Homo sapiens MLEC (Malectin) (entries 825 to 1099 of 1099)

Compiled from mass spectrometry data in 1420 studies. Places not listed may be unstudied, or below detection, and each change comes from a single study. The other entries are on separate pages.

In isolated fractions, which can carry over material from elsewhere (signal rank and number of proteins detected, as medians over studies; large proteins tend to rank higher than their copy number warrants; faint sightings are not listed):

- retinal pigment epithelium, mitochondria-enriched fraction	#390 of 4100 (1 study)
- NB-EBC1 cells, plasma membrane	#430 of 5000 (1 study)
- blood plasma, extracellular vesicles	#320 of 2700 (2 studies, 240 to 390)
- Ewing sarcoma xenograft tumors, plasma membrane (Homo sapiens with Mus musculus)	#270 of 1800 (1 study)
- leukocyte- and platelet-rich fibrin, culture medium	#190 of 900 (1 study)
- K562 cells, mitochondria insoluble fraction	#330 of 2700 (1 study)
- SK-N-AS cells, plasma membrane	#420 of 4400 (1 study)
- MRC-5 cells, membranes	#350 of 2800 (1 study)
- SH-SY5Y cells, plasma membrane	#450 of 4600 (1 study)
- lung, extracellular vesicles	#290 of 1800 (1 study)
- NGP cells, plasma membrane	#510 of 5500 (1 study)
- U2OS cells, mitochondria-enriched membranes	#430 of 3900 (1 study)
- trophectoderm stem cells, nanovesicles	#320 of 2100 (1 study)
- fibroblasts, organelles	#570 of 6700 (1 study)
- THP-1 macrophages, lipid droplets	#290 of 1600 (1 study)
- adipocytes, extracellular vesicles	#220 of 920 (1 study)
- HEK293T cells, mitochondria	#400 of 2800 (2 studies, 310 to 480)
- myoblasts, membranes	#410 of 3000 (1 study)
- MDA-MB-231 cells, membranes	#500 of 4300 (1 study)
- NLF cells, plasma membrane	#510 of 4300 (1 study)
- HEK293 cells, mitochondria	#640 of 6900 (3 studies, 500 to 1000)
- fibroblasts, organelles (Homo sapiens with Murine respirovirus)	#640 of 6700 (1 study)
- liver, low-speed pellet	#470 of 3600 (1 study)
- RPE1 cells, chromatin	#540 of 4600 (1 study)
- HEK293F cells, microsomes	#480 of 3500 (1 study)
- PNT2 cells, membranes	#450 of 3000 (1 study)
- kidney tubulointerstitium, cellular fraction	#370 of 2000 (1 study)
- HCT116 cells, mitochondria	#430 of 2700 (1 study)
- Huh7 cells, cytoplasm	#640 of 5700 (1 study)
- NBL-S cells, plasma membrane	#590 of 4800 (1 study)
- MOLM-13 cells, mitochondria	#390 of 2100 (1 study)
- NCCIT cells, membranes	#510 of 3400 (1 study)
- ARPE-19 cells, late endosomes	#430 of 2400 (1 study)
- Caco-2 cells, membranes	#460 of 2600 (1 study)
- MCF7 cells, membrane and organelle fraction	#380 of 1800 (1 study)
- A549 cells, early endosomes (Homo sapiens with Influenza A virus)	#780 of 7400 (1 study)
- N/TERT keratinocytes, cell surface	#490 of 2800 (1 study)
- C91/PL cells, virions (Homo sapiens with Human T-lymphotropic virus 1)	#420 of 2100 (1 study)
- Kelly cells, plasma membrane	#550 of 3400 (1 study)
- engineered vascular tissue, soluble extract	#870 of 8100 (1 study)
- fibroblasts, nucleus (Homo sapiens with Murine respirovirus)	#800 of 6600 (1 study)
- KG-1a cells, SMA-resistant membranes	#510 of 2700 (1 study)
- glomerulus, cellular fraction	#480 of 2300 (1 study)
- pancreatic cancer cell lines, nucleus	#540 of 2800 (1 study)
- skin, amyloid fibril extract	#440 of 1900 (1 study)
- ARPE-19 cells, early endosomes	#520 of 2600 (1 study)
- HCT116 cells, membranes	#570 of 3100 (2 studies, 380 to 760)
- Jurkat cells, SMA-resistant membranes	#400 of 1500 (1 study)
- LNCaP cells, extracellular vesicles	#630 of 3800 (1 study)
- HCT116 cells, cytoplasm	#540 of 2700 (1 study)
- fibroblasts, nucleus	#850 of 6600 (1 study)
- adipocytes, mitochondria	#470 of 2000 (1 study)
- ascites, extracellular vesicles	#580 of 2900 (1 study)
- umbilical vein endothelial cells, mitochondria	#580 of 2900 (1 study)
- fibroblasts, mitochondria	#560 of 2300 (1 study)
- PC-3 cells, extracellular vesicles	#690 of 3600 (1 study)
- SK-N-BE(2)-C cells, plasma membrane	#810 of 4900 (1 study)
- appendix, lysosome-enriched fraction	#540 of 2100 (1 study)
- colorectal cancer organoids, culture medium	#720 of 3700 (1 study)
- cerebral cortex, microvessels	#930 of 6100 (1 study)
- kidney organoids, cellular fraction	#780 of 4100 (1 study)
- engineered vascular tissue, ECM-enriched extract (guanidine)	#1100 of 7800 (1 study)
- A549 cells, late endosomes (Homo sapiens with Influenza A virus)	#1000 of 7200 (1 study)
- BEAS-2B cells, cytoplasm	#770 of 3800 (1 study)
- HEK293 cells, soluble fraction	#810 of 4200 (1 study)
- BEAS-2B cells, nucleus	#750 of 3600 (1 study)
- NCI-H358 tumoroids, extracellular matrix extract	#640 of 2500 (1 study)
- liver, RIPA-soluble fraction	#610 of 2200 (1 study)
- pancreatic cancer cell lines, cell surface	#770 of 3600 (1 study)
- K562 cells, mitochondria	#730 of 3100 (1 study)
- LAPC-4 cells, extracellular vesicles	#1000 of 5600 (1 study)
- LS1034 cells, culture medium	#1000 of 5700 (1 study)
- K562 cells, mitochondria soluble fraction	#630 of 2200 (1 study)
- iPSC-derived cortical neurons, insoluble fraction	#770 of 3200 (1 study)
- virions (Zaire ebolavirus with Homo sapiens)	#790 of 3300 (1 study)
- HAP1 cells, mitochondria	#720 of 2700 (1 study)
- DOK cells, migrasomes	#660 of 2300 (1 study)
- K562 cells, lysosomes	#850 of 3700 (1 study)
- lung, soluble fraction	#670 of 2300 (1 study)
- HEK293T cells, microsomes	#1100 of 6400 (1 study)
- virions (Human betaherpesvirus 5 with Homo sapiens)	#760 of 2800 (1 study)
- SK-BR-3 cells, membranes	#720 of 2500 (1 study)
- retina, RIPA buffer extract	#990 of 4600 (1 study)
- iPSC-derived cardiac fibroblast matrix, decellularized extracellular matrix	#1100 of 5700 (1 study)
- U2OS cells, nucleus	#820 of 3100 (1 study)
- 16HBE14o- cells, microvesicles	#910 of 3800 (1 study)
- U2OS cells, mitochondrial membranes	#900 of 3600 (1 study)
- NCI-H358 cells in decellularized lung scaffold, extracellular matrix extract (Homo sapiens with Rattus norvegicus)	#840 of 3000 (1 study)
- kidney organoids, extracellular matrix	#940 of 3500 (1 study)
- HCT116 cells, nucleus	#900 of 3100 (2 studies, 800 to 1000)
- foreskin fibroblasts, cytoplasm	#1300 of 5900 (1 study)
- IMR-90 cells, insoluble fraction	#1500 of 7300 (1 study)
- K562 cells, NP-40-soluble fraction	#1400 of 5400 (1 study)
- HBEC34-KT cells, culture medium	#1400 of 5000 (1 study)
- SW480 cells, culture medium	#1400 of 5100 (1 study)

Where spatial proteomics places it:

- endoplasmic reticulum	U2OS cells, MRC-5 cells, fibroblasts, HFFF2 cells, liver, HEK293 cells, SGBS adipocytes, THP-1 cells, iNeurons, CFBE41o- cells, A549 cells

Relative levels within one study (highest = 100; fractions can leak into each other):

- biliary tract cancer cell lines 100, large intestine cancer cell lines 72, endometrium cancer cell lines 66, central nervous system cancer cell lines 65, down to haematopoietic and lymphoid cancer cell lines 33
- hCMEC/D3 cells crude membranes 100, HBMEC/ciB cells crude membranes 78, hCMEC/D3 cells plasma membrane 68, HBMEC/ciB cells plasma membrane 48
- HCC1569 cells 100, BT-549 cells 70, HCC70 cells 68, MCF7 cells 63, down to LCC2 cells 50
- SUM185PE cells 100, HCC2157 cells 71, MDA-MB-231 cells 70, MDA-MB-453 cells 65, down to HCC1599 cells 40
- hepatocytes 100, Kupffer cells 36, hepatic stellate cells 22, liver sinusoidal endothelial cells 9
- BV-173 cells cell surface 100, TOM-1 cells cell surface 67, SUP-B15 cells cell surface 48, EBV B lymphoblastoid cells cell surface 29, down to KOPN-8 cells cell surface 10
- HL-60 cells 100, NB4 cells 58, Kasumi-1 cells 54, ML-2 cells 53, down to SKM-1 cells 13
- SK-MEL-3 cells 100, SK-MEL-1 cells 96, SH-4 cells 49, RPMI-7951 cells 48, down to A375 cells 27
- fractions of trophectoderm stem cells: nanovesicles 100, whole 37, extracellular vesicles 15
- SK-N-AS cells 100, Jurkat cells 78, CAL-33 cells 52, HEK293T cells 38
- U2OS cells 100, RPE1 cells 96, HCT116 cells 79, HEK293T cells 52
- HuH-6 cells 100, HuH-1 cells 81, HepG2 cells 68, SNU-387 cells 60, down to HLE cells 32
- SW1990 cells 100, AsPC-1 cells 84, PANC-1 cells 83, HPAC cells 71, down to MIA PaCa-2 cells 54
- Huh-6 cells 100, HuH-1 cells 81, HepG2 cells 68, SNU-387 cells 60, down to PH5CM-LTb1 cells 27
- CaOV3 cells 100, KURAMOCHI cells 62, SK-OV-3 cells 58, IGROV1 cells 54, down to ES-2 cells 35
- NOMO-1 cells 100, MOLM-16 cells 81, K562 cells 34
- fractions of HEK293T cells: REEP5-positive ER membrane vesicles 100, microsomes 13, whole 5
- fractions of HEK293T cells: SEC61b-positive ER membrane vesicles 100, microsomes 25, whole 10
- fractions of MDA-MB-231 cells: motile vesicles 100, large extracellular vesicles 82, blebbisomes 54, small extracellular vesicles 4

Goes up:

- 6 Gy irradiation (48 h) vs untreated, in PBRM1 knockout cells — human 1BR3-hTERT immortalized fibroblasts — 1.4-fold (n=2)
- 22Rv1 prostate cancer cells vs benign RWPE-1 cells, both in MEM — human 22Rv1 prostate cancer cells vs human RWPE-1 benign prostate epithelial cells — 3.6-fold (n=3)
- actinomycin D + nutlin-3a vs untreated — human A549 lung carcinoma cells (lysate) — 3.8-fold (n=3)
- osteogenic induction for 14 days vs growth medium (day 0), mock control cells — human ASC/TERT1 adipose-derived mesenchymal stem cells carrying an empty vector — 2.8-fold (n=3)
- EBV infection (7 days) vs uninfected — primary B cells isolated from human peripheral blood and cultured — 1.3-fold (n=3)
- EBV infection (14 days) vs uninfected — primary B cells isolated from human peripheral blood and cultured — 1.5-fold (n=3)
- EBV infection (28 days) vs uninfected — primary B cells isolated from human peripheral blood and cultured — 1.5-fold (n=3)
- ARDS vs healthy control — sorted CD14++CD16- classical blood monocytes of adults — 2.5-fold (n=4)
- adipogenic differentiation (14 days) vs undifferentiated — human bone marrow-derived mesenchymal stromal cells expanded in culture — 2.5-fold (n=5)
- tazemetostat vs DMSO, wild-type HIV-1 infection — human CD4+ T cells infected in vitro with wild-type HIV-1 — 1.5-fold (n=6)
- FBL knockdown vs scrambled control, 96 h — cultured human cells — 1.3-fold (n=3)
- 30 days of differentiation vs undifferentiated stem cells — human neocortex-derived neuroepithelial stem cell cultures — 1.6-fold (n=3)
- 60 days of differentiation vs undifferentiated stem cells — human neocortex-derived neuroepithelial stem cell cultures — 1.9-fold (n=3)
- 90 days of differentiation vs undifferentiated stem cells — human neocortex-derived neuroepithelial stem cell cultures — 1.8-fold (n=3)
- 120 days of differentiation vs undifferentiated stem cells — human neocortex-derived neuroepithelial stem cell cultures — 2-fold (n=2)
- gefitinib-resistant HCC827/GR vs parental HCC827 — human HCC827 lung adenocarcinoma cells — 1.8-fold (n=3)
- MRPS27 knockout vs wild type — human HEK293 cells — 1.7-fold (n=4)
- chronic heat stress 39 °C for 4 days vs 37 °C, wild type — human HEK293T cells — 1.5-fold (n=3)
- MG132 vs DMSO in complete medium — human HEK293T cells — 2.2-fold (n=4)
- MG132 vs DMSO in cysteine-free medium — human HEK293T cells — 1.7-fold (n=4)
- RSL3 vs vehicle (DMSO) — human HT-1080 fibrosarcoma cells — 1.4-fold (n=3)
- ionizing radiation-induced senescence vs proliferating cells — human hTERT RPE-1 retinal pigment epithelial cells — 1.8-fold (n=4)
- replicative senescent vs proliferative, both ATP-supplemented — NP-40-insoluble fraction of human IMR90 lung fibroblasts — 1.5-fold (n=4)
- induced hepatocytes vs iPSCs, both control — induced hepatocytes differentiated from human iPSCs in culture vs human induced pluripotent stem cells — 1.7-fold (n=5)
- day 1 vs day 0 of neuronal differentiation — H9 human embryonic stem cells differentiating into induced neurons by NGN2 induction — 1.4-fold (n=2)
- day 2 vs day 0 of neuronal differentiation — H9 human embryonic stem cells differentiating into induced neurons by NGN2 induction — 1.4-fold (n=2)
- day 12 vs day 0 of neuronal differentiation — H9 human embryonic stem cells differentiating into induced neurons by NGN2 induction — 1.3-fold (n=2)
- FAM134A/C double knockout vs wild type — day-12 induced neurons derived from human H9 embryonic stem cells — 1.3-fold (n=3)
- Torin vs untreated, in quintuple ER-phagy receptor knockout — day-12 induced neurons derived from human H9 embryonic stem cells — 1.5-fold (n=3)
- aneurysm tissue without thrombus vs control aorta — infrarenal abdominal aorta tissue from human adults — 1.9-fold (n=5)
- day 60 vs day 5 of maturation, cTnC D65A mutant — human iPSC-derived cardiomyocytes — 1.6-fold (n=3)
- day 4 of differentiation vs day 0 iPSCs — human Ff-I01 iPSCs differentiated into hepatocyte-like cells in 2D culture — 2.1-fold (n=2)
- day 7 of differentiation vs day 0 iPSCs — human Ff-I01 iPSCs differentiated into hepatocyte-like cells in 2D culture — 3.2-fold (n=3)
- day 9 of differentiation vs day 0 iPSCs — human Ff-I01 iPSCs differentiated into hepatocyte-like cells in 2D culture — 2.9-fold (n=3)
- day 11 of differentiation vs day 0 iPSCs — human Ff-I01 iPSCs differentiated into hepatocyte-like cells in 2D culture — 4.9-fold (n=3); this study has 3 more such comparisons
- differentiation day 4 (96 h) vs proliferating myoblasts (day -1) — immortalized human KM155C25 skeletal muscle satellite cells — 1.4-fold (n=3)
- severe alcohol-related hepatitis vs alcohol-related cirrhosis — RIPA-insoluble protein fraction of human liver tissue — 1.7-fold (n=11)
- LNCaP prostate cancer cells vs benign RWPE-1 cells, both in MEM — human LNCaP prostate cancer cells vs human RWPE-1 benign prostate epithelial cells — 2.6-fold (n=3)
- compound T (48 h) vs DMSO — human LNCaP cells — 1.7-fold (n=3)
- day 15 of differentiation vs day 0, wild type — human LUHMES cells differentiated towards neurons in culture — 1.7-fold (n=3)
- TGF-β1 (10 days) vs untreated — human MCF10A cells — 1.4-fold (n=2)
- palbociclib (7 days) vs DMSO, in serum-containing medium — human MDA-MB-231 breast cancer cells — 1.4-fold (n=2)
- palbociclib (7 days) vs DMSO, serum-free medium for the last 24 h — human MDA-MB-231 breast cancer cells — 1.5-fold (n=3)
- palbociclib (7 days) vs DMSO — serum-free culture medium of human MDA-MB-231 breast cancer cells — 1.5-fold (n=3)
- differentiation medium vs proliferation medium — immortalized human skeletal muscle cells (7304.1 line) in differentiation medium vs immortalized human skeletal muscle cells (7304.1 line) in proliferation medium — 1.6-fold (n=3)
- day 59 duct-like organoids vs day 13 pancreatic progenitors — pancreatic cells differentiated in vitro from human embryonic stem cell line HUES8 — 1.6-fold (n=3)
- 5 uM brequinar (24 h) vs DMSO — human PaTu-8988T pancreatic cancer cells — 1.5-fold (n=3)
- PC3 prostate cancer cells vs benign RWPE-1 cells, both in MEM — human PC3 prostate cancer cells vs human RWPE-1 benign prostate epithelial cells — 3.3-fold (n=3)
- day 8 vs day 0 of neuronal induction, 2D culture — human ReNcell neural stem cells differentiated into neurons — 1.7-fold (n=2)
- day 18 vs day 0 of neuronal induction, 3D culture — human ReNcell neural stem cells differentiated into neurons — 1.5-fold (n=2)
- miR-143 mimic vs scrambled control miRNA — primary human retinal endothelial cells — 1.8-fold (n=4)
- retinoic acid in 10% FBS for 6 days vs undifferentiated — human SH-SY5Y neuroblastoma cells — 3.3-fold (n=3)
- retinoic acid then retinoic acid plus TPA in 10% FBS for 6 days vs undifferentiated — human SH-SY5Y neuroblastoma cells — 2-fold (n=3)
- retinoic acid in 3% FBS for 6 days vs undifferentiated — human SH-SY5Y neuroblastoma cells — 2.1-fold (n=3)
- differentiation for 10 days vs undifferentiated, wild type — human SH-SY5Y neuroblastoma cells — 1.8-fold (n=3)
- 2 days after wounding vs 1 day after wounding — full-thickness skin biopsies from leg wounds of healthy older adults — 2-fold (n=14)
- 7 days after wounding vs 1 day after wounding — full-thickness skin biopsies from leg wounds of healthy older adults — 1.3-fold (n=14)
- 500 nM decitabine vs untreated — human SKOV3-IP1 ovarian cancer cells — 1.5-fold (n=3)
- TNF plus cycloheximide (24 h) vs before treatment — culture supernatant of human THP-1 cells — 1.9-fold (n=4)
- DON vs untreated — human U1 promonocytic cells latently infected with HIV-1 — 1.3-fold (n=3)
- DON plus prostratin vs untreated — human U1 promonocytic cells latently infected with HIV-1 — 1.3-fold (n=3)
- DON vs untreated — human U937 promonocytic cells — 1.4-fold (n=3)
- DON plus prostratin vs untreated — human U937 promonocytic cells — 1.5-fold (n=3)
- CKD stage 3 vs healthy controls — urine of adult people — 5.5-fold (n=6)
- CKD stage 5 vs healthy controls — urine of adult people — 29-fold (n=6)
- CKD stage 5 vs CKD stage 1 — urine of adult people — 5.1-fold (n=9)
- recipients 4 weeks after transplantation vs donors before transplantation — urine of people in living kidney transplantation — 5-fold (n=23)
- recipients 1 year after transplantation vs donors before transplantation — urine of people in living kidney transplantation — 3.6-fold (n=4)
- etoposide-resistant WERI-ETOR vs parental WERI-RB1 — human WERI-RB1 retinoblastoma cells — 1.8-fold (n=5)

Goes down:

- PeS-9 (4 µM, 48 h) vs DMSO vehicle — human 22Rv1 prostate cancer cells — 1.7-fold (n=3)
- TGS1 knockdown vs control shRNA — human acute myeloid leukaemia cells — 2.3-fold (n=3)
- about 31-33 weeks vs about 26 weeks of gestation — albumin-depleted amniotic fluid from pregnant women — 1.4-fold (n=7)
- day 43 vs day 0 of differentiation — human cerebral organoids derived from stem cells — 1.4-fold (n=4)
- day 70 vs day 0 of differentiation — human cerebral organoids derived from stem cells — 1.5-fold (n=4)
- day 120 vs day 0 of differentiation — human cerebral organoids derived from stem cells — 1.6-fold (n=4)
- subarachnoid hemorrhage vs control — cerebrospinal fluid from human patients — 1.4-fold (n=4)
- cortical organoids (IDMA medium) vs undifferentiated iPSCs — 10-week cortical organoids differentiated from human induced pluripotent stem cells vs human induced pluripotent stem cells (UCLiOO017-A-1 line) — 1.5-fold (n=3)
- neoplastic parenchyma vs histologically healthy acinar parenchyma — microdissected parenchymal regions of pancreas from pancreatic ductal adenocarcinoma patients — 2.3-fold (n=9)
- GTPBP8 knockout vs wild type — mitochondria isolated from human HEK293 cells — 1.7-fold (n=3)
- HNF4A DNA-binding domain deletion vs wild type, at day 16 — immature hepatocytes (day 16 of differentiation) derived from human embryonic stem cells — 2.2-fold (n=4)
- 25 µM mitragynine (24 h) vs DMSO vehicle — human HT-29 colorectal adenocarcinoma cells — 2.5-fold (n=5)
- 50 µM mitragynine (24 h) vs DMSO vehicle — human HT-29 colorectal adenocarcinoma cells — 2-fold (n=5)
- Ngn2-induced neurons (18 days) vs hiPSCs — human hiPSC-derived Ngn2-induced neurons vs human hiPSCs — 1.7-fold (n=2)
- RNF19B activation vs non-targeting control, both after CTL019 CAR-T cells — human JeKo-1 mantle cell lymphoma cells with CRISPR activation — 1.6-fold (n=3)
- chronic BRAF-inhibitor resistant vs parental, both DMSO-treated — human K029A melanoma cells — 1.7-fold (n=3)
- hepatocellular carcinoma tumor vs adjacent non-tumor tissue — liver tissue from patients with hepatocellular carcinoma — 1.5-fold (n=124)
- miR-200c knockout vs wild type, both treated with 5 µM doxorubicin for 6 h — human MCF7 breast cancer cells — 1.6-fold (n=3)
- acinar cell carcinoma vs normal — formalin-fixed paraffin-embedded pancreas tissue from people — 1.6-fold (n=9)
- pancreatoblastoma vs normal — formalin-fixed paraffin-embedded pancreas tissue from people — 2-fold (n=9)
- pancreatic ductal adenocarcinoma vs normal — formalin-fixed paraffin-embedded pancreas tissue from people — 3.5-fold (n=9)
- STAU1 knockdown vs control — human RD embryonal rhabdomyosarcoma cells — 1.6-fold (n=3)
- 48 h after enzymatic dissociation vs undissociated monolayer — human induced pluripotent stem cell-derived retinal pigment epithelium monolayers — 1.4-fold (n=3)
- periprosthetic joint infection vs non-infectious arthroplasty failure — sonicate fluid from arthroplasty components removed at revision surgery from people — 2.1-fold (n=24)
- reconditioning with whole blood vs decellularized — tissue-engineered human veins — 1.5-fold (n=15)

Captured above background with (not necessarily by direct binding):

- calnexin-HA pull-down vs untagged-cell pull-down, mock-infected — anti-HA pull-downs of ER-enriched post-mitochondrial fractions from human A549 cells — 12-fold (n=6)
- FLAG-PLIN5 pull-down vs FLAG-β-Gal pull-down — anti-FLAG pull-downs from human AC16 cardiomyocytes — quantified only in PLIN5 wt IP (n=3)
- FLAG-PLIN5(Δ461-463) pull-down vs FLAG-β-Gal pull-down — anti-FLAG pull-downs from human AC16 cardiomyocytes — quantified only in PLIN5 Δ461-463 IP (n=3)
- RP11-433J24.5 microprotein pull-down vs FLAG control — anti-FLAG pull-downs from human cells expressing FLAG-tagged constructs — 2.1-fold (n=3)
- APEX-KCNK3 pull-down vs YFP or empty-vector control — streptavidin pull-downs of biotinylated proteins from human cells expressing APEX constructs — 3.9-fold (n=3)
- TXNDC15-GFP pull-down vs control IP — GFP pull-downs from human cultured epithelial cells — 31-fold (n=2)
- V5-MOSPD2 pull-down vs untagged control pull-down — anti-V5 nanobody pull-downs from Toxoplasma gondii ME49-infected human foreskin fibroblasts — quantified only in V5-MOSPD2 bait (n=2)
- GFP-METTL9 pull-down vs GFP alone — GFP-Trap pull-downs from human HEK-293 T-REx Flp-In cells — 19-fold (n=3)
- GFP-FIP200 pull-down vs GFP alone, complete medium — GFP-Trap pull-downs from doxycycline-induced human Flp-In T-REx 293 cells — 12-fold (n=3)
- GFP-FIP200 pull-down vs GFP alone, EBSS starvation for 2 h — GFP-Trap pull-downs from doxycycline-induced human Flp-In T-REx 293 cells — 16-fold (n=3)
- SLC12A6 pull-down vs GFP-SH control pull-down — Strep-Tactin pull-downs from human HEK293 cells with doxycycline-induced tagged protein expression — 17-fold (n=2)
- SLC6A8 wild-type pull-down vs GFP alone — Strep-Tactin pull-downs from human HEK293 Jump-In cells expressing Strep-HA tagged bait — quantified only in SLC6A8 WT (n=2)
- SLC4A2 pull-down vs GFP alone — StrepTactin pull-downs from doxycycline-induced human HEK 293 cells overexpressing a Strep-HA-tagged bait — quantified only in SLC4A2 (n=2)
- SLC4A4 pull-down vs GFP alone — StrepTactin pull-downs from doxycycline-induced human HEK 293 cells overexpressing a Strep-HA-tagged bait — quantified only in SLC4A4 (n=2)
- RIPK2-miniTurbo pull-down vs GFP-miniTurbo, both DMSO — streptavidin pull-downs of miniTurbo proximity labelling in human Flp-In T-REx 293 cells — 2.2-fold (n=3)
- hydroxylamine-treated (S-palmitoylated protein enrichment) vs no hydroxylamine control — acyl-biotin exchange streptavidin pull-downs from human HEK293 cells — 6.5-fold (n=4)
- ARL6IP1-FAM134B heterodimer (V1-ARL6IP1/V2-FAM134B) pull-down vs Venus control — GFP-Trap pull-downs from human HEK293T cells transiently expressing split-Venus constructs — quantified only in Heterodimer (n=3)
- with hydroxylamine vs without hydroxylamine — acyl-biotin exchange pull-downs from human HEK293T cells — 100-fold (n=2)
- alk-16 labelling vs DMSO, both hydroxylamine eluted — click chemistry streptavidin pull-downs (hydroxylamine eluted) from human HEK293T cells — quantified only in alk-16 (n=3)
- GPER1-APEX2 proximity labelling vs APEX2-NES control — streptavidin pull-downs of biotinylated proteins from human HEK293T cells transiently expressing APEX2 fusion proteins — 7.9-fold (n=3)
- GPER1-APEX2 with estradiol vs APEX2-NES control — streptavidin pull-downs of biotinylated proteins from human HEK293T cells transiently expressing APEX2 fusion proteins — 7.7-fold (n=3)
- Af1521 beads vs empty beads, with wild-type PARP14 expressed — Af1521 macrodomain pull-downs from human HEK293T cells expressing YFP-PARP14 vs empty control-bead pull-downs from human HEK293T cells expressing YFP-PARP14 — 130-fold (n=5, technical repeats)
- Af1521 beads vs empty beads, with macrodomain 1 mutant PARP14 expressed — Af1521 macrodomain pull-downs from human HEK293T cells expressing YFP-PARP14 vs empty control-bead pull-downs from human HEK293T cells expressing YFP-PARP14 — 100-fold (n=5, technical repeats)
- EMC1-myc (Bpa variants) pull-down vs empty vector control — anti-myc pull-downs from human HEK293T cells — 6.1-fold (n=4)
- ER-tag anti-HA IP vs control-tag IP — human HEK293T cells expressing EMC3-mScarlet epitope-tag constructs — 33-fold (n=3)
- StcE E447D pull-down vs unenriched lysate — StcE E447D mucin pull-downs from human K562 leukemia cell lysate vs human K562 leukemia cell lysate — 9.4-fold (n=3)
- GFP-TSPN6 pull-down vs GFP alone — anti-GFP pull-downs from human MCF-7 cells overexpressing GFP-tagged proteins vs anti-GFP pull-downs from human MCF-7 cells overexpressing GFP — quantified only in GFP-TSPN6 (n=4)
- Flag-UBL3 pull-down vs Flag empty vector — anti-FLAG pull-downs from human MDA-MB-231 cells — 6-fold (n=3)
- Flag-UBL3 pull-down vs Flag-UBL3 C113/114A mutant pull-down — anti-FLAG pull-downs from human MDA-MB-231 cells — 8.4-fold (n=3)
- surface biotinylation pull-down vs non-biotinylated control — KMT2A-rearranged B-cell precursor acute lymphoblastic leukemia patient-derived xenograft cells isolated from spleens of NSG mice — quantified only in Biotinylated (n=11)
- HA-tagged wild-type ClC-5 pull-down vs control pull-down — anti-HA pull-downs from human renal proximal tubule epithelial cells with CLCN5 deleted — 2.3-fold (n=3)
- OB-b3 probe vs parent compound OB-b alone — streptavidin-type (NeutrAvidin) enrichment of probe-labelled proteins from human SJSA-1 cells — quantified only in probe (n=4)
- SLAP-Flag pull-down vs control pull-down — anti-Flag pull-downs from human SW620 colorectal cancer cells — 3.1-fold (n=3)
- CDK11 pull-down vs rabbit IgG, DMSO-treated cells — pull-downs from nuclear and chromatin lysates of human THP-1 cells — quantified only in CDK11 DMSO (n=3)
- GFP-FAM134B pull-down vs GFP alone — anti-GFP pull-downs from human U2OS cells — quantified only in FAM134B DMSO (n=3)
- GFP-VPS4a pull-down vs GFP control pull-down — anti-GFP pull-downs from human U2OS cells — quantified only in VPS4a bait (n=3)
- Cav-1 pull-down vs IgG isotype control pull-down — anti-Cav-1 pull-downs from human XG-21 myeloma cells vs anti-IgG isotype control pull-downs from human XG-21 myeloma cells — quantified only in Cav-1 IP (n=5)

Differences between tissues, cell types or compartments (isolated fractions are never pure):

- adipocyte-fraction EVs vs stromal vascular fraction EVs — Homo sapiens extracellular vesicles — 2.6-fold higher (n=11)
- density fraction 4 (endo-lysosomal-enriched EVs) vs fraction 1 (plasma membrane-enriched EVs) — extracellular vesicles isolated by density gradient from postmortem brain tissue of individuals with Alzheimer's disease — 3-fold higher (n=8)
- density fraction 7 (mitochondria-enriched EVs) vs fraction 4 (endo-lysosomal-enriched EVs) — extracellular vesicles isolated by density gradient from postmortem brain tissue of individuals with Alzheimer's disease — 1.9-fold higher (n=8)
- density fraction 8 vs fraction 1 — extracellular vesicles isolated by density gradient from postmortem brain tissue of individuals with Alzheimer's disease — 4.4-fold higher (n=5)
- membrane/organelle fraction vs cytosol, resting cells — Homo sapiens CD4+ T cells — 4.9-fold higher (n=3)
- isolated cerebral vessels vs bulk cortical tissue — cortical brain tissue of healthy adult humans — 4.6-fold higher (n=4)
- extracellular vesicles vs input CSF — Homo sapiens cerebrospinal fluid — quantified only in input CSF (n=2, technical repeats)
- epithelium overlying fibroblastic foci vs IPF alveoli — laser-capture microdissected formalin-fixed lung tissue from humans — 1.5-fold higher (n=11)
- nuclear vs cytoplasmic fraction, mock-infected — Homo sapiens foreskin fibroblasts — 1.7-fold lower (n=3)
- plasma membrane vs crude membrane in HBMEC/ciB cells — Homo sapiens HBMEC/ciB cells — 1.7-fold lower (n=3)
- plasma membrane vs crude membrane in hCMEC/D3 cells — Homo sapiens hCMEC/D3 cells — 1.5-fold lower (n=3)
- microsomes vs cell lysate — human HEK293T cells expressing cleavable epitope-tagged REEP5 — 2.7-fold higher (n=3)
- microsomes vs cell lysate — human HEK293T cells expressing cleavable epitope-tagged SEC61b — 2-fold higher (n=3)
- hepatic stellate cells vs hepatocytes — Homo sapiens — 4.2-fold lower (n=3)
- HepG2 cells vs PH5CH hepatocytes — Homo sapiens — 1.7-fold higher (n=3)
- Huh-7 Lunet hepatoma cells vs HEK293 cells — Homo sapiens — 1.9-fold higher (n=4)
- hiPS cells vs HEK293 cells, both carrying inducible KRAB-dCas9 — Homo sapiens — 2.9-fold higher (n=3)
- KURAMOCHI vs CAOV3 cells — Homo sapiens — 1.6-fold lower (n=6)
- liver sinusoidal endothelial cells vs hepatocytes — Homo sapiens — 11-fold lower (n=3)
- MoVes vs small EVs — extracellular vesicles from human MDA-MB-231 breast cancer cells — 25-fold higher (n=3)
- monocytes vs CD8+ T cells — Homo sapiens — 2.5-fold higher (n=4)
- nucleus vs cytosol — human neural stem cells — 1.6-fold higher (n=4)
- hSYN1::dTomato+ neurons vs SOX2::EGFP+ progenitors at day 40 — Homo sapiens — 1.5-fold lower (n=3)
- ductal organoids vs exocrine tissue — Homo sapiens — 3.4-fold lower (n=2)
- islets vs exocrine tissue, non-pregnant — Homo sapiens — 3-fold lower (n=6)
- PC3 vs 22RV1 cells, both vehicle controls in full medium — Homo sapiens — 2-fold higher (n=2)
- fast-twitch vs slow-twitch fibers, before training — Homo sapiens skeletal muscle fibers — 1.7-fold higher (n=5)
- extruded nanovesicles vs whole cell lysate — Homo sapiens trophectoderm stem cells — 2.3-fold higher (n=5)
- extracellular vesicles vs whole cell lysate — Homo sapiens trophectoderm stem cells — 2.4-fold lower (n=6)